Effect of fluoxetine on plasma metabolites of chronically stressed rats (negative ion mode)

Male Sprague-Dawley rats exposed to chronic unpredictable mild stress were given fluoxetine (10 mg/kg), a selective serotonin reuptake inhibitor antidepressant, or saline by stomach tube daily for 7 days. Plasma was analysed by targeted HILIC tandem mass spectrometry in negative ion mode.

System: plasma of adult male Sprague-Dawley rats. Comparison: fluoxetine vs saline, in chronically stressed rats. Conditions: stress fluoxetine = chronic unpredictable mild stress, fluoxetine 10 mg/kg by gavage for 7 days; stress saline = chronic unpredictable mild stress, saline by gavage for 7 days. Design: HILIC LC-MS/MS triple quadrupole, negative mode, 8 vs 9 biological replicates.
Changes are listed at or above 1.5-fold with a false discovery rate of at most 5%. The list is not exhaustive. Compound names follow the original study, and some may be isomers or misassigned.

Of 116 compounds compared, 1 was higher and 1 lower in “stress fluoxetine” than in “stress saline”.

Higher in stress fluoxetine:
Metabolite	Factor	q
4-Aminobenzoic acid	2.1x	0.002

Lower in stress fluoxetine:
Molecule	Factor	q
Oxaloacetic acid	2.7x	0.009

Two metabolites differ between fluoxetine-treated and saline-treated stressed rats. 4-Aminobenzoic acid, which is lower in stressed than in unstressed rats, returns to the unstressed level with fluoxetine.